## C8B, Complement component C8 beta chain in Oryctolagus cuniculus [P98137]

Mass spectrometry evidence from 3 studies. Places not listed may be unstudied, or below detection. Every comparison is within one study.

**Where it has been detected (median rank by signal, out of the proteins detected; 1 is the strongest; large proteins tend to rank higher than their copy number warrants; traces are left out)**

liver | rank 790 of 1100 (1 study)
heart left ventricle | rank 2500 of 4300 (1 study)

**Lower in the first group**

serum of New Zealand rabbits depleted of albumin and IgG; 6 weeks after Schistosoma japonicum infection vs before infection: 3.9× (n=3, technical repeats)